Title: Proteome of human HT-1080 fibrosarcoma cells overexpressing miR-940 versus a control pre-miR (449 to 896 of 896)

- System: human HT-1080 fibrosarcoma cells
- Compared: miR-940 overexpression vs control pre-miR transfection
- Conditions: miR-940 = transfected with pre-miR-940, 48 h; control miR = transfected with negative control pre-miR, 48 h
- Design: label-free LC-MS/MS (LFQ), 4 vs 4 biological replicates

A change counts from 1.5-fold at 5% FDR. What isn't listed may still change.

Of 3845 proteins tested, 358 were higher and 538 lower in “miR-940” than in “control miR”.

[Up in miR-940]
Serine/threonine-protein phosphatase PP1-beta catalytic subunit (PPP1CB): 1.7×; Protein transport protein Sec24A (SEC24A): 1.7×; DNA repair protein XRCC1 (XRCC1): 1.7×; Alpha-actinin-4 (ACTN4): 1.7×; 5'-nucleotidase domain-containing protein 2 (NT5DC2): 1.7×; Ubiquitin-like domain-containing CTD phosphatase 1 (UBLCP1): 1.7×; [Pyruvate dehydrogenase [acetyl-transferring]]-phosphatase 1, mitochondrial (PDP1): 1.7×; Cullin-5 (CUL5): 1.7×; Acetyl-coenzyme A transporter 1 (SLC33A1): 1.7×; Plasma membrane calcium-transporting ATPase 1 (ATP2B1): 1.7×; Ras-related protein Rab-1A (RAB1A): 1.7×; Aldehyde dehydrogenase, mitochondrial (ALDH2): 1.7×.
Erlin-2 (ERLIN2): 1.7×; Hippocalcin-like protein 1 (HPCAL1/HPCA): 1.7×; Synaptophysin-like protein 1 (SYPL1): 1.7×; Protein O-glucosyltransferase 1 (POGLUT1): 1.7×; Partner of Y14 and mago (PYM1): 1.7×; Interferon-induced 35 kDa protein (IFI35): 1.7×; MARCKS-related protein (MARCKSL1): 1.7×; RNA 3'-terminal phosphate cyclase (RTCA): 1.7×; Oxygen-dependent coproporphyrinogen-III oxidase, mitochondrial (CPOX): 1.7×; Coronin-1C (CORO1C): 1.7×; Tight junction protein 1 (TJP1): 1.7×; ATP-binding cassette sub-family F member 3 (ABCF3): 1.6×.
Beta-adrenergic receptor kinase 1 (GRK2): 1.6×; Apolipoprotein L2 (APOL2): 1.6×; A-kinase anchor protein 8-like (AKAP8L): 1.6×; Phospholipid phosphatase 2 (PLPP2): 1.6×; Renin receptor (ATP6AP2): 1.6×; Gasdermin-D (GSDMD): 1.6×; Syntaxin-6 (STX6): 1.6×; Mannose-6-phosphate isomerase (MPI): 1.6×; Deoxyribonuclease TATDN1 (TATDN1): 1.6×; Atlastin-3 (ATL3): 1.6×; UBX domain-containing protein 6 (UBXN6): 1.6×; UDP-glucose 4-epimerase (GALE): 1.6×.
Podocalyxin (PODXL): 1.6×; Calcium-activated potassium channel subunit alpha-1 (KCNMA1): 1.6×; Fructose-bisphosphate aldolase C (ALDOC): 1.6×; Nicotinamide phosphoribosyltransferase (NAMPT): 1.6×; Enoyl-CoA delta isomerase 2 (ECI2): 1.6×; L-xylulose reductase (DCXR): 1.6×; Dual specificity mitogen-activated protein kinase kinase 4 (MAP2K4): 1.6×; NPC intracellular cholesterol transporter 1 (NPC1): 1.6×; Vacuolar protein sorting-associated protein 37B (VPS37B): 1.6×; E3 ubiquitin-protein ligase RBX1 (RBX1): 1.6×; Polyamine-transporting ATPase 13A3 (ATP13A3): 1.6×; Calcium/calmodulin-dependent protein kinase type II subunit delta (CAMK2D): 1.6×.
Mitogen-activated protein kinase kinase kinase 20 (MAP3K20): 1.6×; Guanylate-binding protein 1 (GBP1/GBP3): 1.6×; ADP-ribosylation factor-like protein 4C (ARL4C): 1.6×; Cyclin-dependent kinase 5 (CDK5): 1.6×; Endoplasmic reticulum aminopeptidase 2 (ERAP2): 1.6×; Serine/threonine-protein kinase mTOR (MTOR): 1.6×; 5'-AMP-activated protein kinase catalytic subunit alpha-1 (PRKAA1): 1.6×; Peroxisomal acyl-coenzyme A oxidase 1 (ACOX1): 1.6×; Trophoblast glycoprotein (TPBG): 1.6×; Inactive C-alpha-formylglycine-generating enzyme 2 (SUMF2): 1.6×; Apoptosis regulator BAX (BAX): 1.6×; Ras-related protein Rab-5B (RAB5B): 1.6×.
Phosphoribosyl pyrophosphate synthase-associated protein 2 (PRPSAP2): 1.6×; Serine dehydratase-like (SDSL): 1.6×; Polypeptide N-acetylgalactosaminyltransferase 1 (GALNT1/GALNT13): 1.6×; Flavin reductase (NADPH) (BLVRB): 1.6×; Type-1 angiotensin II receptor-associated protein (AGTRAP): 1.6×; Methionine aminopeptidase 2 (METAP2): 1.6×; Cell surface hyaluronidase CEMIP2 (CEMIP2): 1.6×; RNA-binding protein FXR2 (FXR2): 1.6×; Vesicle-associated membrane protein-associated protein A (VAPA): 1.6×; Amyloid-beta precursor protein (APP): 1.6×; E3 ubiquitin-protein ligase TRIM22 (TRIM22): 1.6×; Schlafen family member 5 (SLFN5): 1.6×.
Extended synaptotagmin-2 (ESYT2): 1.6×; Tumor necrosis factor alpha-induced protein 8 (TNFAIP8): 1.6×; Tubulin beta-2A chain (TUBB2A): 1.6×; Zinc finger protein-like 1 (ZFPL1): 1.6×; Kinesin light chain 1 (KLC1): 1.6×; Phospholipase D1 (PLD1): 1.6×; Synaptojanin-2 (SYNJ2): 1.6×; F-box only protein 22 (FBXO22): 1.6×; Protein NDRG1 (NDRG1): 1.6×; E3 ubiquitin-protein ligase CHIP (STUB1): 1.6×; Isocitrate dehydrogenase [NAD] subunit gamma, mitochondrial (IDH3G): 1.6×; Fibronectin type III domain-containing protein 3B (FNDC3B): 1.6×.
Dual specificity mitogen-activated protein kinase kinase 1 (MAP2K1): 1.6×; Peptidyl-prolyl cis-trans isomerase FKBP10 (FKBP10): 1.6×; 1,4-alpha-glucan-branching enzyme (GBE1): 1.6×; Mitochondrial peptide methionine sulfoxide reductase (MSRA): 1.6×; Mucosa-associated lymphoid tissue lymphoma translocation protein 1 (MALT1): 1.6×; Rho GTPase-activating protein 5 (ARHGAP5): 1.6×; Procollagen-lysine,2-oxoglutarate 5-dioxygenase 2 (PLOD2): 1.6×; Filamin-B (FLNB): 1.6×; Pannexin-1 (PANX1): 1.6×; Kynurenine--oxoglutarate transaminase 3 (KYAT3): 1.6×; Steroid receptor RNA activator 1 (SRA1): 1.6×; All-trans-retinol 13,14-reductase (RETSAT): 1.6×.
Guanine nucleotide-binding protein G(I)/G(S)/G(O) subunit gamma-5 (GNG5): 1.6×; Nebulin (NEB): 1.6×; Tetraspanin-4 (TSPAN4): 1.6×; Sideroflexin-1 (SFXN1): 1.6×; GRB10-interacting GYF protein 1 (GIGYF1): 1.6×; Coiled-coil domain-containing protein 90B, mitochondrial (CCDC90B): 1.6×; Protein S100-A8 (S100A8): 1.6×; DNA damage-binding protein 2 (DDB2): 1.6×; Ras-related protein Rab-6A (RAB6A): 1.5×; Actin-related protein 2/3 complex subunit 3 (ARPC3): 1.5×; V-type proton ATPase subunit C 1 (ATP6V1C1): 1.5×; ATP-citrate synthase (ACLY): 1.5×.
Proteasome activator complex subunit 2 (PSME2): 1.5×; Exocyst complex component 2 (EXOC2): 1.5×; Plakophilin-1 (PKP1): 1.5×; Signal transducer and activator of transcription 1-alpha/beta (STAT1): 1.5×; Inorganic pyrophosphatase 2, mitochondrial (PPA2): 1.5×; CD70 antigen (CD70): 1.5×; Copine-1 (CPNE1): 1.5×; Transmembrane 9 superfamily member 1 (TM9SF1): 1.5×; Enoyl-CoA delta isomerase 1, mitochondrial (ECI1): 1.5×; SPRY domain-containing protein 7 (SPRYD7): 1.5×; Beta-1,3-glucosyltransferase (B3GLCT): 1.5×; Protein phosphatase 1 regulatory subunit 14B (PPP1R14B): 1.5×.
Ubiquitin-like protein ISG15 (ISG15): 1.5×; Electron transfer flavoprotein subunit beta (ETFB): 1.5×; B-cell receptor-associated protein 31 (BCAP31): 1.5×; Endoplasmic reticulum mannosyl-oligosaccharide 1,2-alpha-mannosidase (MAN1B1): 1.5×; Kinesin-1 heavy chain (KIF5B): 1.5×; 5'(3')-deoxyribonucleotidase, cytosolic type (NT5C): 1.5×; Puromycin-sensitive aminopeptidase (NPEPPS): 1.5×; Sarcoplasmic/endoplasmic reticulum calcium ATPase 2 (ATP2A2): 1.5×; TP53-binding protein 1 (TP53BP1): 1.5×; Sperm-associated antigen 7 (SPAG7): 1.5×; Serpin B5 (SERPINB5): 1.5×; G1/S-specific cyclin-D1 (CCND1): 1.5×.
Dolichyl-diphosphooligosaccharide--protein glycosyltransferase subunit TUSC3 (TUSC3): 1.5×; Dual specificity protein phosphatase 3 (DUSP3): 1.5×; Actin-related protein 2/3 complex subunit 5 (ARPC5): 1.5×; COUP transcription factor 2 (NR2F2/NR2F1): 1.5×; SWI/SNF-related matrix-associated actin-dependent regulator of chromatin subfamily D member 2 (SMARCD2): 1.5×; Proteasome activator complex subunit 1 (PSME1): 1.5×; Unconventional myosin-Ib (MYO1B): 1.5×; Brefeldin A-inhibited guanine nucleotide-exchange protein 1 (ARFGEF1): 1.5×; Secretory carrier-associated membrane protein 1 (SCAMP1): 1.5×; Microtubule-associated protein 1 light chain 3 beta 2 (MAP1LC3B2/MAP1LC3B/MAP1LC3A): 1.5×; Inhibitor of nuclear factor kappa-B kinase-interacting protein (IKBIP): 1.5×; Myosin light chain kinase, smooth muscle (MYLK): 1.5×.
IST1 homolog (IST1): 1.5×; Ras-related protein Rab-11B (RAB11B): 1.5×; Dol-P-Man:Man(5)GlcNAc(2)-PP-Dol alpha-1,3-mannosyltransferase (ALG3): 1.5×; Ras-related protein Rab-13 (RAB13): 1.5×; Reticulon-1 (RTN1): 1.5×; Elongation factor G, mitochondrial (GFM1): 1.5×; Glutathione S-transferase Mu 3 (GSTM3): 1.5×; Transmembrane protein 179B (TMEM179B): 1.5×; Protein O-mannosyl-transferase TMTC3 (TMTC3): 1.5×; Aldo-keto reductase family 1 member C3 (AKR1C3): 1.5×; WD repeat-containing protein 26 (WDR26): 1.5×; Lipid scramblase CLPTM1L (CLPTM1L): 1.5×.

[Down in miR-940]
Exportin-6 (XPO6): 2×; Large neutral amino acids transporter small subunit 1 (SLC7A5): 2×; Translation machinery-associated protein 16 (TMA16): 2×; Thioredoxin-like protein 4A (TXNL4A): 2×; High mobility group protein 20A (HMG20A): 2×; Stearoyl-CoA desaturase (SCD): 2×; Replication factor C subunit 3 (RFC3): 2×; Ras-related C3 botulinum toxin substrate 2 (RAC2): 2×; Probable ATP-dependent RNA helicase DDX47 (DDX47): 2×; Trans-Golgi network integral membrane protein 2 (TGOLN2): 1.9×; Mitochondrial import inner membrane translocase subunit Tim13 (TIMM13): 1.9×.
Adenylyl cyclase-associated protein 1 (CAP1): 1.9×; Endophilin-A2 (SH3GL1): 1.9×; General transcription factor 3C polypeptide 5 (GTF3C5): 1.9×; WD repeat-containing protein 74 (WDR74): 1.9×; Exosome complex component RRP40 (EXOSC3): 1.9×; Transmembrane emp24 domain-containing protein 4 (TMED4): 1.9×; SH3 domain-binding glutamic acid-rich-like protein 3 (SH3BGRL3): 1.9×; General transcription factor IIE subunit 1 (GTF2E1): 1.9×; Chromobox protein homolog 5 (CBX5): 1.9×; Origin recognition complex subunit 3 (ORC3): 1.9×; General transcription factor 3C polypeptide 4 (GTF3C4): 1.9×.
DNA replication licensing factor MCM2 (MCM2): 1.9×; Golgi apparatus protein 1 (GLG1): 1.9×; AN1-type zinc finger protein 1 (ZFAND1): 1.9×; Methyl-CpG-binding domain protein 3 (MBD3): 1.9×; Notchless protein homolog 1 (NLE1): 1.9×; G antigen 13 (GAGE13/GAGE2D/GAGE2A/…): 1.9×; Mini-chromosome maintenance complex-binding protein (MCMBP): 1.9×; Plastin-2 (LCP1): 1.9×; Tripeptidyl-peptidase 1 (TPP1): 1.9×; Zinc finger CCCH domain-containing protein 15 (ZC3H15): 1.9×; Testin (TES): 1.9×.
Small ribosomal subunit protein eS12 (RPS12): 1.9×; Exportin-4 (XPO4): 1.9×; Anamorsin (CIAPIN1): 1.9×; Small ribosomal subunit protein eS21 (RPS21): 1.8×; Exosome complex component RRP42 (EXOSC7): 1.8×; Mitochondrial antiviral-signaling protein (MAVS): 1.8×; TBC1 domain family member 5 (TBC1D5): 1.8×; Zinc finger protein ZPR1 (ZPR1): 1.8×; Exportin-7 (XPO7): 1.8×; Origin recognition complex subunit 5 (ORC5): 1.8×; U3 small nucleolar RNA-associated protein 14 homolog A (UTP14A): 1.8×.
Transcription initiation factor IIA subunit 2 (GTF2A2): 1.8×; Acyl-protein thioesterase 2 (LYPLA2): 1.8×; Guanine nucleotide-binding protein-like 3-like protein (GNL3L): 1.8×; Signal recognition particle 9 kDa protein (SRP9): 1.8×; Nucleolar protein 14 (NOP14): 1.8×; Tubulin-specific chaperone A (TBCA): 1.8×; HEAT repeat-containing protein 1 (HEATR1): 1.8×; Polycomb protein EED (EED): 1.8×; SAP domain-containing ribonucleoprotein (SARNP): 1.8×; Ornithine aminotransferase, mitochondrial (OAT): 1.8×; Ran GTPase-activating protein 1 (RANGAP1): 1.8×.
RRP15-like protein (RRP15): 1.8×; Ribosome biogenesis protein BMS1 homolog (BMS1): 1.8×; Acyl-CoA 6-desaturase (FADS2): 1.8×; Replication factor C subunit 2 (RFC2): 1.8×; Large ribosomal subunit protein bL12m (MRPL12): 1.8×; Replication factor C subunit 4 (RFC4): 1.8×; Caveolae-associated protein 1 (CAVIN1): 1.8×; Exosome complex component 10 (EXOSC10): 1.8×; E3 ubiquitin/ISG15 ligase TRIM25 (TRIM25): 1.8×; Probable ATP-dependent RNA helicase DDX52 (DDX52): 1.8×; Leucine zipper protein 1 (LUZP1): 1.8×.
Ribosomal RNA small subunit methyltransferase NEP1 (EMG1): 1.8×; Flotillin-2 (FLOT2): 1.8×; Exosome complex component RRP46 (EXOSC5): 1.8×; Moesin (MSN): 1.8×; Translationally-controlled tumor protein (TPT1): 1.8×; Huntingtin-interacting protein K (HYPK): 1.8×; M-phase phosphoprotein 6 (MPHOSPH6): 1.8×; DNA replication licensing factor MCM7 (MCM7): 1.8×; ATP-binding cassette sub-family F member 1 (ABCF1): 1.8×; PALM2-AKAP2 fusion protein (PALM2AKAP2): 1.8×; Tight junction protein 2 (TJP2): 1.8×.
DNA replication licensing factor MCM5 (MCM5): 1.8×; Stathmin (STMN1): 1.8×; Core-binding factor subunit beta (CBFB): 1.8×; Protein MIX23 (MIX23): 1.8×; DnaJ homolog subfamily C member 9 (DNAJC9): 1.8×; Paxillin (PXN): 1.8×; DNA replication licensing factor MCM4 (MCM4): 1.8×; ESF1 homolog (ESF1): 1.8×; Protein ecdysoneless homolog (ECD): 1.8×; CD81 antigen (CD81): 1.8×; Prefoldin subunit 6 (PFDN6): 1.8×.
Protein dpy-30 homolog (DPY30): 1.8×; Growth factor receptor-bound protein 2 (GRB2): 1.8×; ATP-dependent RNA helicase DDX55 (DDX55): 1.8×; Histone-binding protein RBBP4 (RBBP4): 1.8×; Ras-related protein R-Ras2 (RRAS2): 1.8×; Adipose-secreted signaling protein (ADISSP): 1.8×; Guanine nucleotide-binding protein-like 3 (GNL3): 1.8×; V-type proton ATPase subunit F (ATP6V1F): 1.7×; Transcriptional regulator protein Pur-beta (PURB): 1.7×; Sodium-coupled neutral amino acid symporter 1 (SLC38A1): 1.7×; Probable ATP-dependent RNA helicase DDX49 (DDX49): 1.7×.
Heterogeneous nuclear ribonucleoprotein U-like protein 1 (HNRNPUL1): 1.7×; Low-density lipoprotein receptor (LDLR): 1.7×; Protein HGH1 homolog (HGH1): 1.7×; E3 ubiquitin-protein ligase listerin (LTN1): 1.7×; DNA replication licensing factor MCM6 (MCM6): 1.7×; Splicing factor 3B subunit 6 (SF3B6): 1.7×; Prefoldin subunit 5 (PFDN5): 1.7×; Programmed cell death protein 5 (PDCD5): 1.7×; CCHC-type zinc finger nucleic acid binding protein (CNBP): 1.7×; WD repeat-containing protein 75 (WDR75): 1.7×; Set1/Ash2 histone methyltransferase complex subunit ASH2 (ASH2L): 1.7×.
Serine/threonine-protein kinase RIO1 (RIOK1): 1.7×; Amino acid transporter heavy chain SLC3A2 (SLC3A2): 1.7×; Polyadenylate-binding protein 2 (PABPN1): 1.7×; Sorting nexin-1 (SNX1): 1.7×; Peptidyl-prolyl cis-trans isomerase H (PPIH): 1.7×; Ribosomal protein eL22-like (RPL22L1): 1.7×; GrpE protein homolog 1, mitochondrial (GRPEL1): 1.7×; 26S proteasome non-ATPase regulatory subunit 9 (PSMD9): 1.7×; Elongator complex protein 3 (ELP3): 1.7×; Programmed cell death protein 2 (PDCD2): 1.7×; Methylosome subunit pICln (CLNS1A): 1.7×.
Replication factor C subunit 5 (RFC5): 1.7×; PSME3-interacting protein (PSME3IP1): 1.7×; Nucleolar complex protein 4 homolog (NOC4L): 1.7×; ADP-ribose glycohydrolase OARD1 (OARD1): 1.7×; RNA polymerase II subunit A C-terminal domain phosphatase SSU72 (SSU72): 1.7×; Pre-mRNA-splicing factor SPF27 (BCAS2): 1.7×; U4/U6.U5 tri-snRNP-associated protein 1 (SART1): 1.7×; Ran-specific GTPase-activating protein (RANBP1): 1.7×; RNA-binding protein 42 (RBM42): 1.7×; Vacuolar protein sorting-associated protein 18 homolog (VPS18): 1.7×; Integrator complex subunit 13 (INTS13): 1.7×.
SWI/SNF-related matrix-associated actin-dependent regulator of chromatin subfamily A containing DEAD/H box 1 (SMARCAD1): 1.7×; CDKN2AIP N-terminal-like protein (CDKN2AIPNL): 1.7×; Zinc finger CCHC domain-containing protein 8 (ZCCHC8): 1.7×; Gem-associated protein 5 (GEMIN5): 1.7×; 18S rRNA (guanine-N(7))-methyltransferase (BUD23): 1.7×; 26S proteasome non-ATPase regulatory subunit 5 (PSMD5): 1.7×; Eukaryotic initiation factor 4A-II (EIF4A2): 1.7×; FMR1-interacting protein NUFIP2 (NUFIP2): 1.7×; RNA binding protein fox-1 homolog 1 (RBFOX1/RBFOX2/RBFOX3): 1.7×; U4/U6 small nuclear ribonucleoprotein Prp4 (PRPF4): 1.7×; Sphingosine-1-phosphate lyase 1 (SGPL1): 1.7×.
E3 ubiquitin-protein ligase TRIM21 (TRIM21): 1.7×; WD repeat-containing protein 5 (WDR5): 1.7×; Structural maintenance of chromosomes flexible hinge domain-containing protein 1 (SMCHD1): 1.7×; Protein LZIC (LZIC): 1.7×; Gamma-tubulin complex component 4 (TUBGCP4): 1.7×; Protein SAAL1 (SAAL1): 1.7×; Spermidine synthase (SRM): 1.7×; Aspartate--tRNA ligase, cytoplasmic (DARS1): 1.7×; U3 small nucleolar RNA-associated protein 6 homolog (UTP6): 1.7×; Small ubiquitin-related modifier 2 (SUMO2/SUMO4/SUMO3): 1.6×; DNA replication licensing factor MCM3 (MCM3): 1.6×.
Sister chromatid cohesion protein DCC1 (DSCC1): 1.6×; DNA-directed RNA polymerase II subunit RPB3 (POLR2C): 1.6×; Elongator complex protein 4 (ELP4): 1.6×; Nucleoporin Nup37 (NUP37): 1.6×; Mitotic spindle assembly checkpoint protein MAD2A (MAD2L1): 1.6×; Interferon-induced, double-stranded RNA-activated protein kinase (EIF2AK2): 1.6×; Serine/threonine-protein kinase PLK1 (PLK1): 1.6×; U3 small nucleolar RNA-associated protein NOL7 (NOL7): 1.6×; Heterogeneous nuclear ribonucleoprotein A0 (HNRNPA0): 1.6×; BRO1 domain-containing protein BROX (BROX): 1.6×; Phosphoserine phosphatase (PSPH): 1.6×.
Methyl-CpG-binding domain protein 2 (MBD2): 1.6×; Negative elongation factor B (NELFB): 1.6×; Bromodomain-containing protein 2 (BRD2): 1.6×; Splicing factor 3B subunit 1 (SF3B1): 1.6×; RRP12-like protein (RRP12): 1.6×; Exosome RNA helicase MTR4 (MTREX): 1.6×; Dihydrolipoyllysine-residue succinyltransferase component of 2-oxoglutarate dehydrogenase complex, mitochondrial (DLST): 1.6×; Cyclin-dependent kinase 1 (CDK1): 1.6×; Serpin H1 (SERPINH1): 1.6×; Copine-3 (CPNE3): 1.6×; Nucleus accumbens-associated protein 1 (NACC1): 1.6×.
COP9 signalosome complex subunit 7b (COPS7B): 1.6×; GTP-binding protein 4 (GTPBP4): 1.6×; UV excision repair protein RAD23 homolog B (RAD23B): 1.6×; Pescadillo homolog (PES1): 1.6×; Transforming acidic coiled-coil-containing protein 1 (TACC1): 1.6×; Sphingomyelin phosphodiesterase 4 (SMPD4): 1.6×; Charged multivesicular body protein 1a (CHMP1A): 1.6×; Importin-8 (IPO8): 1.6×; Importin subunit alpha-7 (KPNA6): 1.6×; Citrate synthase, mitochondrial (CS): 1.6×; Metastasis-associated protein MTA2 (MTA2): 1.6×.
Dr1-associated corepressor (DRAP1): 1.6×; Poly [ADP-ribose] polymerase 1 (PARP1): 1.6×; Nucleoplasmin-3 (NPM3): 1.6×; Bromodomain adjacent to zinc finger domain protein 2A (BAZ2A): 1.6×; DDB1- and CUL4-associated factor 13 (DCAF13): 1.6×; Lariat debranching enzyme (DBR1): 1.6×; Fos-related antigen 1 (FOSL1): 1.6×; Ribosome biogenesis protein NOP53 (NOP53): 1.6×; Protein-lysine N-trimethyltransferase SMYD5 (SMYD5): 1.6×; Cyclin-D1-binding protein 1 (CCNDBP1): 1.6×; Platelet-activating factor acetylhydrolase IB subunit alpha2 (PAFAH1B2): 1.6×.
H/ACA ribonucleoprotein complex subunit 2 (NHP2): 1.6×; Rho GDP-dissociation inhibitor 1 (ARHGDIA): 1.6×; H/ACA ribonucleoprotein complex subunit 3 (NOP10): 1.6×; Zinc finger CCCH domain-containing protein 4 (ZC3H4): 1.6×; Phosphoribosylformylglycinamidine synthase (PFAS): 1.6×; Ras and Rab interactor 1 (RIN1): 1.6×; Tetratricopeptide repeat protein 1 (TTC1): 1.6×; Coiled-coil domain-containing protein 86 (CCDC86): 1.6×; Nucleolar MIF4G domain-containing protein 1 (NOM1): 1.6×; PHD finger protein 6 (PHF6): 1.6×; Pre-rRNA-processing protein TSR1 homolog (TSR1): 1.6×.
Methylthioribose-1-phosphate isomerase (MRI1): 1.6×; EF-hand domain-containing protein D2 (EFHD2): 1.6×; 14-3-3 protein zeta/delta (YWHAZ): 1.6×; Glutamate-rich WD repeat-containing protein 1 (GRWD1): 1.6×; WD40 repeat-containing protein SMU1 (SMU1): 1.6×; p21-activated protein kinase-interacting protein 1 (PAK1IP1): 1.6×; Protein RCC2 (RCC2): 1.6×; Prothymosin alpha (PTMA): 1.6×; Gamma-tubulin complex component 2 (TUBGCP2): 1.6×; Triple functional domain protein (TRIO): 1.6×; Nuclear pore complex protein Nup107 (NUP107): 1.6×.
Nuclear pore complex protein Nup155 (NUP155): 1.6×; Splicing factor 3A subunit 3 (SF3A3): 1.6×; WD repeat-containing protein 36 (WDR36): 1.6×; Ferritin heavy chain (FTH1): 1.6×; WD repeat-containing protein 3 (WDR3): 1.6×; Methionine synthase reductase (MTRR): 1.6×; Multifunctional methyltransferase subunit TRM112-like protein (TRMT112): 1.5×; Sterol O-acyltransferase 1 (SOAT1): 1.5×; Drebrin-like protein (DBNL): 1.5×; DnaJ homolog subfamily B member 12 (DNAJB12): 1.5×; Nucleolar complex protein 3 homolog (NOC3L): 1.5×.
Cleavage stimulation factor subunit 3 (CSTF3): 1.5×; 17S U2 SnRNP complex component HTATSF1 (HTATSF1): 1.5×; Histone PARylation factor 1 (HPF1): 1.5×; Histone H1.10 (H1-10): 1.5×; Serine/arginine-rich splicing factor 6 (SRSF6): 1.5×; Nucleoside diphosphate kinase homolog 7 (NME7): 1.5×; Activated RNA polymerase II transcriptional coactivator p15 (SUB1): 1.5×; Ras GTPase-activating protein-binding protein 1 (G3BP1): 1.5×; Actin-binding protein WASF2 (WASF2): 1.5×; Myosin light polypeptide 6 (MYL6): 1.5×; Forkhead box protein K1 (FOXK1): 1.5×.
Protein ERGIC-53 (LMAN1): 1.5×; Pituitary tumor-transforming gene 1 protein-interacting protein (PTTG1IP): 1.5×; UDP-N-acetylhexosamine pyrophosphorylase (UAP1): 1.5×; Protein CIP2A (CIP2A): 1.5×; Exportin-5 (XPO5): 1.5×; Breast cancer anti-estrogen resistance protein 3 (BCAR3): 1.5×; DNA polymerase delta subunit 2 (POLD2): 1.5×; Cysteine and glycine-rich protein 1 (CSRP1): 1.5×; Active regulator of SIRT1 (RPS19BP1): 1.5×; ATP-dependent RNA helicase DDX50 (DDX50): 1.5×; ADP-ribosylation factor GTPase-activating protein 2 (ARFGAP2): 1.5×.
Laminin subunit beta-3 (LAMB3): 1.5×; Crooked neck-like protein 1 (CRNKL1): 1.5×; Osteoclast-stimulating factor 1 (OSTF1): 1.5×; mRNA turnover protein 4 homolog (MRTO4): 1.5×; Microfibrillar-associated protein 1 (MFAP1): 1.5×; Ran-binding protein 3 (RANBP3): 1.5×; DNA mismatch repair protein Msh2 (MSH2): 1.5×; Transmembrane protein 33 (TMEM33): 1.5×; Anaphase-promoting complex subunit 1 (ANAPC1): 1.5×; DnaJ homolog subfamily C member 8 (DNAJC8): 1.5×; Dynein light chain 2, cytoplasmic (DYNLL2): 1.5×.
U4/U6 small nuclear ribonucleoprotein Prp31 (PRPF31): 1.5×; CCAAT/enhancer-binding protein zeta (CEBPZ): 1.5×; Parafibromin (CDC73): 1.5×; Cleavage stimulation factor subunit 2 tau variant (CSTF2T): 1.5×; GPI-anchor transamidase component PIGS (PIGS): 1.5×; Spermatogenesis-associated serine-rich protein 2 (SPATS2): 1.5×; Neuroguidin (NGDN): 1.5×; Tumor protein D54 (TPD52L2): 1.5×; G patch domain-containing protein 4 (GPATCH4): 1.5×; Polypyrimidine tract-binding protein 1 (PTBP1): 1.5×; Proline-rich AKT1 substrate 1 (AKT1S1): 1.5×.
Mediator of DNA damage checkpoint protein 1 (MDC1): 1.5×; CGG triplet repeat-binding protein 1 (CGGBP1): 1.5×; Histone H2A.V (H2AZ2/H2AZ1): 1.5×; Phosphatidylinositol 4-kinase type 2-alpha (PI4K2A): 1.5×; Ubiquitin carboxyl-terminal hydrolase isozyme L3 (UCHL3): 1.5×; U3 small nucleolar RNA-associated protein 18 homolog (UTP18): 1.5×; Ubiquitin-conjugating enzyme E2 H (UBE2H): 1.5×; Protein Red (IK): 1.5×; Volume-regulated anion channel subunit LRRC8E (LRRC8E/LRRC8C): 1.5×; DNA-directed RNA polymerase I subunit RPA2 (POLR1B): 1.5×; TNF receptor-associated factor 2 (TRAF2): 1.5×.
CDGSH iron-sulfur domain-containing protein 2 (CISD2): 1.5×; Lamina-associated polypeptide 2, isoform alpha (TMPO): 1.5×; Periodic tryptophan protein 2 homolog (PWP2): 1.5×; Transcription intermediary factor 1-beta (TRIM28): 1.5×; Gem-associated protein 4 (GEMIN4): 1.5×; U3 small nucleolar ribonucleoprotein protein IMP4 (IMP4): 1.5×.